Title: Rasl11a, Ras-like protein family member 11A in Mus musculus

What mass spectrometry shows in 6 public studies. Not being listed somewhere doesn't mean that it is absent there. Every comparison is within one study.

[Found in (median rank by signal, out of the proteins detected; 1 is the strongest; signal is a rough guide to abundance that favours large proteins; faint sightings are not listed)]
kidney glomerulus [#1600 of 8800 (1 study)]
mesangial cells [#1700 of 3500 (1 study)]
podocytes [#1800 of 3500 (1 study)]
glomeruli [#3100 of 9700 (1 study)]
glomerulus [#3400 of 6200 (2 studies, 2900 to 3800)]

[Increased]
DSS colitis day 10 vs healthy — decellularized extracellular matrix of colon from mice — 2-fold (n=5)

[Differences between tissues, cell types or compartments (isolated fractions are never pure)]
mesangial cells vs endothelial cells — Mus musculus — quantified only in mesangial (n=5)
podocytes vs endothelial cells — Mus musculus — quantified only in podocyte (n=5)

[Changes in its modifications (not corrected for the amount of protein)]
S217 phosphorylation (Q6IMB1): HBSS starvation (1 h) vs fed DMEM, in ULK1-re-expressing cells — ULK1/ULK2 double knockout mouse embryonic fibroblasts — 2.8-fold lower (n=5)